**Perforin-like protein 2 (PF3D7_1216700), Plasmodium falciparum**

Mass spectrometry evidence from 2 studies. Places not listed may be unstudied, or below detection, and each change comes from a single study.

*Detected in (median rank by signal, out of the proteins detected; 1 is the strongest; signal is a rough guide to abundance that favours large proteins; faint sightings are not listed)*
  stage V gametocytes; no. 900 of 2300 (1 study)
  gametocytes; no. 2700 of 4700 (1 study)
  cultured cells; no. 2700 of 4100 (1 study)

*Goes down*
  Plasmodium falciparum gametocytes in cultured human red blood cells; GD1 knockout vs wild type, day 3: 7.8-fold (n=5)
  Plasmodium falciparum gametocytes in cultured human red blood cells; GD1 knockout vs wild type, day 5: 11-fold (n=5)
  Plasmodium falciparum IGP2 gametocytes in cultured human red blood cells; DPL deletion vs wild type, day 9: 1.8-fold (n=4)
  Plasmodium falciparum IGP2 gametocytes in cultured human red blood cells; DPL deletion vs wild type, day 12: 1.6-fold (n=4)